Title: Pseudomonas aeruginosa chpC, Probable chemotaxis protein [G3XD95]

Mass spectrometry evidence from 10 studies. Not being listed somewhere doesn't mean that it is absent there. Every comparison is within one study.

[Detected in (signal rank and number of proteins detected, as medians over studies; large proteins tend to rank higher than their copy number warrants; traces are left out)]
- cultured cells — #1500 of 2800 (9 studies, middle half 1300 to 1800)
- intracellular in epithelial cells (Pseudomonas aeruginosa with Homo sapiens) — #2400 of 4200 (1 study)

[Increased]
- Pseudomonas aeruginosa cultured in LB medium to early stationary phase | oxaborole-resistant mutant 10 vs wild type | quantified only in Mutant 10 (n=4)
- Pseudomonas aeruginosa cultured in LB medium to early stationary phase | oxaborole-resistant mutant 11 vs wild type | quantified only in Mutant 11 (n=4)
- Pseudomonas aeruginosa UCBPP-PA14 cells in MOPS minimal medium | nutrient-replete growth vs 48 h nitrogen starvation | 2.5-fold (n=4)

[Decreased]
- Pseudomonas aeruginosa clinical isolate LESB58 grown in cation-adjusted Mueller-Hinton broth | hydrogen peroxide (2 h) vs untreated 2 h control | 1.9-fold (n=4)